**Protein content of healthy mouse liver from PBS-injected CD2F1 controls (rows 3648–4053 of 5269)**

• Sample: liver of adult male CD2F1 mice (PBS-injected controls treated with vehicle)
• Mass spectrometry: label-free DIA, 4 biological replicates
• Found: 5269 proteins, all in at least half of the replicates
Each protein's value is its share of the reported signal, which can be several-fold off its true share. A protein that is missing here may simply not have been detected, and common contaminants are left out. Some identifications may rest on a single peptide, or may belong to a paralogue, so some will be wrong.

Pip4k2b (Phosphatidylinositol 5-phosphate 4-kinase type-2 beta): 14 ppm; Ncbp1 (Nuclear cap-binding protein subunit 1): 14 ppm; Optn (Optineurin): 14 ppm; P2rx4 (P2X purinoceptor 4): 14 ppm; Slc10a5 (Sodium/bile acid cotransporter 5): 14 ppm; Bloc1s4 (Biogenesis of lysosome-related organelles complex 1 subunit 4): 14 ppm; Igf2r (Cation-independent mannose-6-phosphate receptor): 14 ppm; Mapk9 (Mitogen-activated protein kinase 9): 14 ppm; Smap1 (Stromal membrane-associated protein 1): 14 ppm; Krt19 (Keratin, type I cytoskeletal 19): 14 ppm; Hopx (Homeodomain-only protein): 14 ppm; Clptm1l (Lipid scramblase CLPTM1L): 14 ppm; St6gal1 (Beta-galactoside alpha-2,6-sialyltransferase 1): 14 ppm; Rela (Transcription factor p65): 14 ppm; Commd4 (COMM domain-containing protein 4): 14 ppm; Commd1 (COMM domain-containing protein 1): 14 ppm; Bckdk (Branched-chain alpha-ketoacid dehydrogenase kinase): 14 ppm; Prune1 (Exopolyphosphatase PRUNE1): 14 ppm; Bloc1s2 (Biogenesis of lysosome-related organelles complex 1 subunit 2): 14 ppm; Mtmr10 (Myotubularin-related protein 10): 14 ppm; Hexim1 (Protein HEXIM1): 14 ppm; Frg1 (Protein FRG1): 14 ppm.
Slc30a7 (Zinc transporter 7): 14 ppm; Dynll1 (Dynein light chain 1, cytoplasmic): 14 ppm; Sdf4 (45 kDa calcium-binding protein): 14 ppm; Tcerg1 (Transcription elongation regulator 1): 14 ppm; Gcc2 (GRIP and coiled-coil domain-containing protein 2): 14 ppm; Cox7b (Cytochrome c oxidase subunit 7B, mitochondrial): 14 ppm; Ate1 (Arginyl-tRNA--protein transferase 1): 14 ppm; Psph (Phosphoserine phosphatase): 14 ppm; Slc35b1 (Solute carrier family 35 member B1): 14 ppm; Enpp5 (Ectonucleotide pyrophosphatase/phosphodiesterase family member 5): 14 ppm; Kdelr2 (ER lumen protein-retaining receptor 2): 14 ppm; Gsdme (Gasdermin-E): 14 ppm; Herpud1 (Homocysteine-responsive endoplasmic reticulum-resident ubiquitin-like domain member 1 protein): 14 ppm; Ptpn1 (Tyrosine-protein phosphatase non-receptor type 1): 14 ppm; Lancl2 (LanC-like protein 2): 14 ppm; Dctn4 (Dynactin subunit 4): 14 ppm; Ubqln4 (Ubiquilin-4): 14 ppm; Slc31a1 (High affinity copper uptake protein 1): 14 ppm; Insr (Insulin receptor): 14 ppm; Pex7 (Peroxisomal targeting signal 2 receptor): 14 ppm; Hgs (Hepatocyte growth factor-regulated tyrosine kinase substrate): 14 ppm; Itih3 (Inter-alpha-trypsin inhibitor heavy chain H3): 14 ppm.
Gpat3 (Glycerol-3-phosphate acyltransferase 3): 14 ppm; Nfib (Nuclear factor 1 B-type): 14 ppm; Prrc2a (Protein PRRC2A): 14 ppm; Etnk1 (Ethanolamine kinase 1): 14 ppm; Gtpbp4 (GTP-binding protein 4): 14 ppm; Triap1 (TP53-regulated inhibitor of apoptosis 1): 14 ppm; Scamp4 (Secretory carrier-associated membrane protein 4): 14 ppm; Tmem254 (Transmembrane protein 254): 14 ppm; Qrsl1 (Glutamyl-tRNA(Gln) amidotransferase subunit A, mitochondrial): 14 ppm; Ngef (Ephexin-1): 14 ppm; Cnn1 (Calponin-1): 14 ppm, seen in 2 of 4; Commd7 (COMM domain-containing protein 7): 14 ppm; Orm1 (Alpha-1-acid glycoprotein 1): 14 ppm; Inf2 (Inverted formin-2): 14 ppm; Cep104 (Centrosomal protein of 104 kDa): 14 ppm; Rab3gap1 (Rab3 GTPase-activating protein catalytic subunit): 14 ppm; Plin5 (Perilipin-5): 14 ppm; Snx6 (Sorting nexin-6): 14 ppm; Nmrk1 (Nicotinamide riboside kinase 1): 13 ppm; Pus10 (tRNA pseudouridine synthase Pus10): 13 ppm; Vta1 (Vacuolar protein sorting-associated protein VTA1 homolog): 13 ppm; Pbdc1 (Protein PBDC1): 13 ppm.
Smdt1 (Essential MCU regulator, mitochondrial): 13 ppm; Stxbp2 (Syntaxin-binding protein 2): 13 ppm; Zzef1 (Zinc finger ZZ-type and EF-hand domain-containing protein 1): 13 ppm; Sra1 (Steroid receptor RNA activator 1): 13 ppm; Usp7 (Ubiquitin carboxyl-terminal hydrolase 7): 13 ppm; Wdr48 (WD repeat-containing protein 48): 13 ppm; H1-3 (Histone H1.3): 13 ppm; Gstp2 (Glutathione S-transferase P 2): 13 ppm; Relch (RAB11-binding protein RELCH): 13 ppm; P01631 (Ig kappa chain V-II region 26-10): 13 ppm, seen in 3 of 4; Hmgcr (3-hydroxy-3-methylglutaryl-coenzyme A reductase): 13 ppm, seen in 3 of 4; Cab39l (Calcium-binding protein 39-like): 13 ppm; Zyx (Zyxin): 13 ppm; Hgfac (Hepatocyte growth factor activator serine protease): 13 ppm; Ythdf2 (YTH domain-containing family protein 2): 13 ppm, seen in 3 of 4; Atg16l1 (Autophagy-related protein 16-1): 13 ppm; H2-L (H-2 class I histocompatibility antigen, L-D alpha chain): 13 ppm; Stim2 (Stromal interaction molecule 2): 13 ppm; Pctp (Phosphatidylcholine transfer protein): 13 ppm; Selenop (Selenoprotein P): 13 ppm; Elmo3 (Engulfment and cell motility protein 3): 13 ppm; Proc (Vitamin K-dependent protein C): 13 ppm.
Tssc4 (U5 small nuclear ribonucleoprotein TSSC4): 13 ppm; Septin8 (Septin-8): 13 ppm; Ctnnbl1 (Beta-catenin-like protein 1): 13 ppm; H2-Q10 (H-2 class I histocompatibility antigen, Q10 alpha chain): 13 ppm; Utp14a (U3 small nucleolar RNA-associated protein 14 homolog A): 13 ppm; Pptc7 (Protein phosphatase PTC7 homolog): 13 ppm, seen in 2 of 4; Vamp4 (Vesicle-associated membrane protein 4): 13 ppm; Ormdl3 (ORM1-like protein 3): 13 ppm; Rap2a (Ras-related protein Rap-2a): 13 ppm; Ccdc6 (Coiled-coil domain-containing protein 6): 13 ppm; Eng (Endoglin): 13 ppm; Akr1c18 (Aldo-keto reductase family 1 member C18): 13 ppm; Fbln1 (Fibulin-1): 13 ppm; Itprid2 (Protein ITPRID2): 13 ppm; Plcb3 (1-phosphatidylinositol 4,5-bisphosphate phosphodiesterase beta-3): 13 ppm; Naa30 (N-alpha-acetyltransferase 30): 13 ppm; Bsdc1 (BSD domain-containing protein 1): 13 ppm; Ints5 (Integrator complex subunit 5): 13 ppm; Ccdc91 (Coiled-coil domain-containing protein 91): 13 ppm; Lias (Lipoyl synthase, mitochondrial): 13 ppm; Tmem208 (Transmembrane protein 208): 13 ppm; Eif1a (Eukaryotic translation initiation factor 1A): 13 ppm.
Hdac1 (Histone deacetylase 1): 13 ppm; Tmem82 (Transmembrane protein 82): 13 ppm; Naa35 (N-alpha-acetyltransferase 35, NatC auxiliary subunit): 13 ppm; Dnajc2 (DnaJ homolog subfamily C member 2): 13 ppm; Pgam5 (Serine/threonine-protein phosphatase PGAM5, mitochondrial): 13 ppm; Dtnbp1 (Dysbindin): 13 ppm; Cdkal1 (Threonylcarbamoyladenosine tRNA methylthiotransferase): 13 ppm; Prkaca (cAMP-dependent protein kinase catalytic subunit alpha): 13 ppm; Alkbh5 (RNA demethylase ALKBH5): 13 ppm; Bnip3l (BCL2/adenovirus E1B 19 kDa protein-interacting protein 3-like): 13 ppm; Fam13a (Protein FAM13A): 13 ppm; Septin10 (Septin-10): 13 ppm; Drap1 (Dr1-associated corepressor): 13 ppm; Ube2z (Ubiquitin-conjugating enzyme E2 Z): 13 ppm; Ube3c (Ubiquitin-protein ligase E3C): 13 ppm; Nmnat1 (Nicotinamide/nicotinic acid mononucleotide adenylyltransferase 1): 13 ppm; Nemf (Ribosome quality control complex subunit NEMF): 13 ppm; Anapc5 (Anaphase-promoting complex subunit 5): 13 ppm; Nbea (Neurobeachin): 13 ppm; Itsn2 (Intersectin-2): 13 ppm; Rpp25l (Ribonuclease P protein subunit p25-like protein): 13 ppm; Vasp (Vasodilator-stimulated phosphoprotein): 13 ppm.
Cdk11b (Cyclin-dependent kinase 11B): 13 ppm; Rbmxl1 (RNA binding motif protein, X-linked-like-1): 13 ppm; Ndrg1 (Protein NDRG1): 13 ppm; Reep5 (Receptor expression-enhancing protein 5): 13 ppm; Naa25 (N-alpha-acetyltransferase 25, NatB auxiliary subunit): 13 ppm; Pex13 (Peroxisomal membrane protein PEX13): 13 ppm; Araf (Serine/threonine-protein kinase A-Raf): 13 ppm; Slc25a17 (Peroxisomal membrane protein PMP34): 13 ppm; Zfyve21 (Zinc finger FYVE domain-containing protein 21): 13 ppm; Actr10 (Actin-related protein 10): 13 ppm; Mlkl (Mixed lineage kinase domain-like protein): 13 ppm; Nudt9 (ADP-ribose pyrophosphatase, mitochondrial): 13 ppm; Cfap91 (Cilia- and flagella-associated protein 91): 13 ppm, seen in 2 of 4; Vcam1 (Vascular cell adhesion protein 1): 13 ppm; Baiap2l1 (BAR/IMD domain-containing adapter protein 2-like 1): 13 ppm; Fcho2 (F-BAR domain only protein 2): 13 ppm; Sigirr (Single Ig IL-1-related receptor): 13 ppm; Npc1 (NPC intracellular cholesterol transporter 1): 13 ppm; Cpsf3 (Cleavage and polyadenylation specificity factor subunit 3): 13 ppm; Ubl5 (Ubiquitin-like protein 5): 13 ppm; Epm2aip1 (EPM2A-interacting protein 1): 13 ppm; Rab43 (Ras-related protein Rab-43): 13 ppm.
Tat (Tyrosine aminotransferase): 13 ppm; Cd163 (Scavenger receptor cysteine-rich type 1 protein M130): 13 ppm; Surf6 (Surfeit locus protein 6): 13 ppm; Rcn1 (Reticulocalbin-1): 13 ppm; Strn (Striatin): 13 ppm; Abcd1 (ATP-binding cassette sub-family D member 1): 12 ppm; Grk2 (Beta-adrenergic receptor kinase 1): 12 ppm; Cryzl1 (Quinone oxidoreductase-like protein 1): 12 ppm; Arrb2 (Beta-arrestin-2): 12 ppm; Rbm3 (RNA-binding protein 3): 12 ppm; Edc4 (Enhancer of mRNA-decapping protein 4): 12 ppm; P01786 (Ig heavy chain V region MOPC 47A): 12 ppm, seen in 3 of 4; Tdrd3 (Tudor domain-containing protein 3): 12 ppm; Hsdl1 (Inactive hydroxysteroid dehydrogenase-like protein 1): 12 ppm; Arrb1 (Beta-arrestin-1): 12 ppm; Oma1 (Metalloendopeptidase OMA1, mitochondrial): 12 ppm; Hyal2 (Hyaluronidase-2): 12 ppm; Sdr42e1 (Short-chain dehydrogenase/reductase family 42E member 1): 12 ppm; Exosc7 (Exosome complex exonuclease RRP42): 12 ppm; Tmem43 (Transmembrane protein 43): 12 ppm; Fxr1 (RNA-binding protein FXR1): 12 ppm; Sh3glb1 (Endophilin-B1): 12 ppm.
Rheb (GTP-binding protein Rheb): 12 ppm; Osbpl11 (Oxysterol-binding protein-related protein 11): 12 ppm; Exosc9 (Exosome complex component RRP45): 12 ppm; Tspan31 (Tetraspanin-31): 12 ppm; Golga5 (Golgin subfamily A member 5): 12 ppm; Lipe (Hormone-sensitive lipase): 12 ppm; Snca (Alpha-synuclein): 12 ppm; Dmac2l (ATP synthase subunit s, mitochondrial): 12 ppm; P01741 (Ig heavy chain V region): 12 ppm; Cdc34 (Ubiquitin-conjugating enzyme E2 R1): 12 ppm; Rnf121 (E3 ubiquitin ligase Rnf121): 12 ppm, seen in 3 of 4; Cpd (Carboxypeptidase D): 12 ppm, seen in 2 of 4; Pten (Phosphatidylinositol 3,4,5-trisphosphate 3-phosphatase and dual-specificity protein phosphatase PTEN): 12 ppm; Naa11 (N-alpha-acetyltransferase 11): 12 ppm, seen in 2 of 4; Ppp4r1 (Serine/threonine-protein phosphatase 4 regulatory subunit 1): 12 ppm; Psmg2 (Proteasome assembly chaperone 2): 12 ppm; Ubap2 (Ubiquitin-associated protein 2): 12 ppm; Tcof1 (Treacle protein): 12 ppm; Myof (Myoferlin): 12 ppm; Cars2 (Probable cysteine--tRNA ligase, mitochondrial): 12 ppm; Ccdc167 (Coiled-coil domain-containing protein 167): 12 ppm; Ktn1 (Kinectin): 12 ppm.
Bnip3 (BCL2/adenovirus E1B 19 kDa protein-interacting protein 3): 12 ppm; Siae (Sialate O-acetylesterase): 12 ppm; Q80WR5 (UPF0688 protein C1orf174 homolog): 12 ppm; Serinc1 (Serine incorporator 1): 12 ppm; Exosc4 (Exosome complex component RRP41): 12 ppm; Polr2e (DNA-directed RNA polymerases I, II, and III subunit RPABC1): 12 ppm; Rhoc (Rho-related GTP-binding protein RhoC): 12 ppm; Gatb (Glutamyl-tRNA(Gln) amidotransferase subunit B, mitochondrial): 12 ppm; Smap (Small acidic protein): 12 ppm; Afm (Afamin): 12 ppm; Rabac1 (Prenylated Rab acceptor protein 1): 12 ppm; H1-1 (Histone H1.1): 12 ppm; Marveld1 (MARVEL domain-containing protein 1): 12 ppm; Crebbp (Histone lysine acetyltransferase CREBBP): 12 ppm, seen in 3 of 4; Zranb2 (Zinc finger Ran-binding domain-containing protein 2): 12 ppm; Pde4c (3',5'-cyclic-AMP phosphodiesterase 4C): 12 ppm; Tmem165 (Putative divalent cation/proton antiporter TMEM165): 12 ppm; Prpf40a (Pre-mRNA-processing factor 40 homolog A): 12 ppm; Cygb (Cytoglobin): 12 ppm; Eml4 (Echinoderm microtubule-associated protein-like 4): 12 ppm; Mpeg1 (Macrophage-expressed gene 1 protein): 12 ppm; Oga (Protein O-GlcNAcase): 12 ppm.
Hk1 (Hexokinase-1): 12 ppm; Guf1 (Translation factor Guf1, mitochondrial): 12 ppm; Alg2 (Alpha-1,3/1,6-mannosyltransferase ALG2): 12 ppm; Rcn2 (Reticulocalbin-2): 12 ppm; Stat5b (Signal transducer and activator of transcription 5B): 12 ppm; Ric8a (Chaperone Ric-8A): 12 ppm; Nr3c1 (Glucocorticoid receptor): 12 ppm; Exoc6 (Exocyst complex component 6): 12 ppm; Qsox1 (Sulfhydryl oxidase 1): 12 ppm; Rufy1 (RUN and FYVE domain-containing protein 1): 12 ppm; Ubap1 (Ubiquitin-associated protein 1): 12 ppm; Ddx18 (ATP-dependent RNA helicase DDX18): 12 ppm; Mrps12 (Small ribosomal subunit protein uS12m): 12 ppm; Hras (GTPase HRas): 12 ppm; Fanci (Fanconi anemia group I protein homolog): 12 ppm; Wdr75 (WD repeat-containing protein 75): 12 ppm; Carm1 (Histone-arginine methyltransferase CARM1): 12 ppm; Tram2 (Translocating chain-associated membrane protein 2): 12 ppm; Wdr11 (WD repeat-containing protein 11): 12 ppm; Pstpip2 (Proline-serine-threonine phosphatase-interacting protein 2): 12 ppm; Snapin (SNARE-associated protein Snapin): 12 ppm; Txnl4b (Thioredoxin-like protein 4B): 12 ppm.
Usp13 (Ubiquitin carboxyl-terminal hydrolase 13): 12 ppm; Apom (Apolipoprotein M): 12 ppm; Nptn (Neuroplastin): 12 ppm; Prpf31 (U4/U6 small nuclear ribonucleoprotein Prp31): 12 ppm; Ckap4 (Cytoskeleton-associated protein 4): 12 ppm; Rap2c (Ras-related protein Rap-2c): 12 ppm; Bst2 (Bone marrow stromal antigen 2): 12 ppm; Sema4g (Semaphorin-4G): 12 ppm; Hikeshi (Protein Hikeshi): 12 ppm; Wdr91 (WD repeat-containing protein 91): 12 ppm; Tmem87a (Transmembrane protein 87A): 12 ppm, seen in 3 of 4; Golga7 (Golgin subfamily A member 7): 12 ppm; Dnajc8 (DnaJ homolog subfamily C member 8): 12 ppm; Wbp11 (WW domain-binding protein 11): 12 ppm; Sdhaf2 (Succinate dehydrogenase assembly factor 2, mitochondrial): 12 ppm; Cdo1 (Cysteine dioxygenase type 1): 12 ppm, seen in 3 of 4; Otud4 (OTU domain-containing protein 4): 12 ppm; Slc20a2 (Sodium-dependent phosphate transporter 2): 12 ppm; Psip1 (PC4 and SFRS1-interacting protein): 12 ppm; Trappc9 (Trafficking protein particle complex subunit 9): 12 ppm; Slc25a51 (Mitochondrial nicotinamide adenine dinucleotide transporter SLC25A51): 12 ppm; Pigt (GPI-anchor transamidase component PIGT): 11 ppm.
Rnf181 (E3 ubiquitin-protein ligase RNF181): 11 ppm; Galns (N-acetylgalactosamine-6-sulfatase): 11 ppm; Tmem86b (Lysoplasmalogenase TMEM86B): 11 ppm; Cebpb (CCAAT/enhancer-binding protein beta): 11 ppm; Cmtr1 (Cap-specific mRNA (nucleoside-2'-O-)-methyltransferase 1): 11 ppm; Rpa2 (Replication protein A 32 kDa subunit): 11 ppm; Zbtb20 (Zinc finger and BTB domain-containing protein 20): 11 ppm; Smyd5 (Protein-lysine N-trimethyltransferase SMYD5): 11 ppm; Cog5 (Conserved oligomeric Golgi complex subunit 5): 11 ppm; Ttc1 (Tetratricopeptide repeat protein 1): 11 ppm; Magix (PDZ domain-containing protein MAGIX): 11 ppm; Cpne8 (Copine-8): 11 ppm; Slc25a44 (Solute carrier family 25 member 44): 11 ppm; Vamp7 (Vesicle-associated membrane protein 7): 11 ppm; Cdc42ep4 (Cdc42 effector protein 4): 11 ppm; Slc25a32 (Solute carrier family 25 member 32): 11 ppm; Hivep1 (Zinc finger protein 40): 11 ppm, seen in 3 of 4; Ly6e (Lymphocyte antigen 6E): 11 ppm, seen in 3 of 4; Ndrg3 (Protein NDRG3): 11 ppm; Mapre3 (Microtubule-associated protein RP/EB family member 3): 11 ppm; Ppp2r5c (Serine/threonine-protein phosphatase 2A 56 kDa regulatory subunit gamma isoform): 11 ppm; Mff (Mitochondrial fission factor): 11 ppm.
Lims1 (LIM and senescent cell antigen-like-containing domain protein 1): 11 ppm; C1galt1 (Glycoprotein-N-acetylgalactosamine 3-beta-galactosyltransferase 1): 11 ppm; Ergic2 (Endoplasmic reticulum-Golgi intermediate compartment protein 2): 11 ppm; Fam83h (Protein FAM83H): 11 ppm; Rabggtb (Geranylgeranyl transferase type-2 subunit beta): 11 ppm; Rapgef4 (Rap guanine nucleotide exchange factor 4): 11 ppm; Dnajb2 (DnaJ homolog subfamily B member 2): 11 ppm; Nip7 (60S ribosome subunit biogenesis protein NIP7 homolog): 11 ppm; Fyco1 (FYVE and coiled-coil domain-containing protein 1): 11 ppm; Uqcc1 (Ubiquinol-cytochrome c reductase complex assembly factor 1): 11 ppm; Ranbp10 (Ran-binding protein 10): 11 ppm; Exosc6 (Exosome complex component MTR3): 11 ppm; Nelfa (Negative elongation factor A): 11 ppm; Snrpc (U1 small nuclear ribonucleoprotein C): 11 ppm; Prkacb (cAMP-dependent protein kinase catalytic subunit beta): 11 ppm; Tmem223 (Transmembrane protein 223): 11 ppm; Lpin2 (Phosphatidate phosphatase LPIN2): 11 ppm; Mrps18c (Small ribosomal subunit protein bS18m): 11 ppm; Fermt3 (Fermitin family homolog 3): 11 ppm; Ctbs (Di-N-acetylchitobiase): 11 ppm; Dctn6 (Dynactin subunit 6): 11 ppm; Txlng (Gamma-taxilin): 11 ppm.
Errfi1 (ERBB receptor feedback inhibitor 1): 11 ppm; Parp4 (Protein mono-ADP-ribosyltransferase PARP4): 11 ppm; Nfia (Nuclear factor 1 A-type): 11 ppm; Gdpgp1 (GDP-D-glucose phosphorylase 1): 11 ppm; Clip1 (CAP-Gly domain-containing linker protein 1): 11 ppm; Psme3ip1 (PSME3-interacting protein): 11 ppm; Dlg2 (Disks large homolog 2): 11 ppm, seen in 2 of 4; Rbsn (Rabenosyn-5): 11 ppm; Ubr2 (E3 ubiquitin-protein ligase UBR2): 11 ppm; Wdr55 (WD repeat-containing protein 55): 11 ppm, seen in 2 of 4; Ngly1 (Peptide-N(4)-(N-acetyl-beta-glucosaminyl)asparagine amidase): 11 ppm; Phactr4 (Phosphatase and actin regulator 4): 11 ppm; Fndc3b (Fibronectin type III domain-containing protein 3B): 11 ppm; Cd9 (CD9 antigen): 11 ppm; Pls1 (Plastin-1): 11 ppm; Tmed3 (Transmembrane emp24 domain-containing protein 3): 11 ppm; Zfand6 (AN1-type zinc finger protein 6): 11 ppm; Ilrun (Protein ILRUN): 11 ppm; Mrpl33 (Large ribosomal subunit protein bL33m): 11 ppm; Nmd3 (60S ribosomal export protein NMD3): 11 ppm; Sod3 (Extracellular superoxide dismutase [Cu-Zn]): 11 ppm; Fpgt (Fucose-1-phosphate guanylyltransferase): 11 ppm.
Fhit (Bis(5'-adenosyl)-triphosphatase): 11 ppm; Prpf38b (Pre-mRNA-splicing factor 38B): 11 ppm; Lgalsl (Galectin-related protein): 11 ppm; Rfc4 (Replication factor C subunit 4): 11 ppm; Rgs22 (Regulator of G-protein signaling 22): 11 ppm; Adissp (Adipose-secreted signaling protein): 11 ppm; Rft1 (Man(5)GlcNAc(2)-PP-dolichol translocation protein RFT1): 11 ppm; Ubl4a (Ubiquitin-like protein 4A): 11 ppm; Ptprd (Receptor-type tyrosine-protein phosphatase delta): 11 ppm; Pgam2 (Phosphoglycerate mutase 2): 11 ppm; Tns3 (Tensin-3): 11 ppm; Sqstm1 (Sequestosome-1): 11 ppm; Wdr43 (WD repeat-containing protein 43): 11 ppm; Atpaf1 (ATP synthase mitochondrial F1 complex assembly factor 1): 11 ppm; Slc39a4 (Zinc transporter ZIP4): 11 ppm; Rrn3 (RNA polymerase I-specific transcription initiation factor RRN3): 11 ppm; Klhdc4 (Kelch domain-containing protein 4): 11 ppm; Mrpl48 (Large ribosomal subunit protein mL48): 11 ppm; Mrps18b (Small ribosomal subunit protein mS40): 11 ppm; Capn7 (Calpain-7): 11 ppm; Snx8 (Sorting nexin-8): 11 ppm; Creb1 (Cyclic AMP-responsive element-binding protein 1): 11 ppm.
Kif13a (Kinesin-like protein KIF13A): 11 ppm; Tom1l2 (TOM1-like protein 2): 11 ppm; Toe1 (Target of EGR1 protein 1): 11 ppm; Fbxo38 (F-box only protein 38): 11 ppm, seen in 3 of 4; Nudt14 (Uridine diphosphate glucose pyrophosphatase NUDT14): 11 ppm; Sumo1 (Small ubiquitin-related modifier 1): 11 ppm; Hspa1l (Heat shock 70 kDa protein 1-like): 10 ppm; Sirt4 (NAD-dependent protein lipoamidase sirtuin-4, mitochondrial): 10 ppm; Chkb (Choline/ethanolamine kinase): 10 ppm; Nek9 (Serine/threonine-protein kinase Nek9): 10 ppm; Xiap (E3 ubiquitin-protein ligase XIAP): 10 ppm; Tmem132c (Transmembrane protein 132C): 10 ppm; Lims2 (LIM and senescent cell antigen-like-containing domain protein 2): 10 ppm; Nadk (NAD kinase): 10 ppm; Smim12 (Small integral membrane protein 12): 10 ppm; Dph5 (Diphthine methyl ester synthase): 10 ppm; Rps6kb2 (Ribosomal protein S6 kinase beta-2): 10 ppm; Cd68 (Macrosialin): 10 ppm; Brk1 (Protein BRICK1): 10 ppm; Alg3 (Dol-P-Man:Man(5)GlcNAc(2)-PP-Dol alpha-1,3-mannosyltransferase): 10 ppm; Rbm4 (RNA-binding protein 4): 10 ppm; Rhod (Rho-related GTP-binding protein RhoD): 10 ppm.
H3c1 (Histone H3.1): 10 ppm; Ormdl1 (ORM1-like protein 1): 10 ppm; Edem3 (ER degradation-enhancing alpha-mannosidase-like protein 3): 10 ppm; Sumf2 (Inactive C-alpha-formylglycine-generating enzyme 2): 10 ppm; Akap9 (A-kinase anchor protein 9): 10 ppm; Slc30a9 (Proton-coupled zinc antiporter SLC30A9, mitochondrial): 10 ppm; Nt5dc1 (5'-nucleotidase domain-containing protein 1): 10 ppm; Pex39 (Peroxisomal biogenesis factor 39): 10 ppm; Adprh (ADP-ribosylhydrolase ARH1): 10 ppm; Ctif (CBP80/20-dependent translation initiation factor): 10 ppm; Syvn1 (E3 ubiquitin-protein ligase synoviolin): 10 ppm; Ebag9 (Receptor-binding cancer antigen expressed on SiSo cells): 10 ppm; Arpin (Arpin): 10 ppm; Trappc2 (Trafficking protein particle complex subunit 2): 10 ppm; Plekha6 (Pleckstrin homology domain-containing family A member 6): 10 ppm; Rwdd4 (RWD domain-containing protein 4): 10 ppm; Clec2d (C-type lectin domain family 2 member D): 10 ppm; Iap (IgE-binding protein): 10 ppm, seen in 2 of 4; Ppm1f (Protein phosphatase 1F): 10 ppm; Tbck (TBC domain-containing protein kinase-like protein): 10 ppm, seen in 3 of 4; Hgsnat (Heparan-alpha-glucosaminide N-acetyltransferase): 10 ppm, seen in 2 of 4; Cwc15 (Spliceosome-associated protein CWC15 homolog): 10 ppm.
Sc5d (Lathosterol oxidase): 10 ppm; Neu1 (Sialidase-1): 10 ppm; Ppp2cb (Serine/threonine-protein phosphatase 2A catalytic subunit beta isoform): 10 ppm; Msrb1 (Methionine-R-sulfoxide reductase B1): 10 ppm; Wdr5 (WD repeat-containing protein 5): 10 ppm; Tsnax (Translin-associated protein X): 10 ppm; S100a6 (Protein S100-A6): 10 ppm; Lemd2 (LEM domain-containing protein 2): 10 ppm; Ogfr (Opioid growth factor receptor): 10 ppm; Exoc1 (Exocyst complex component 1): 10 ppm.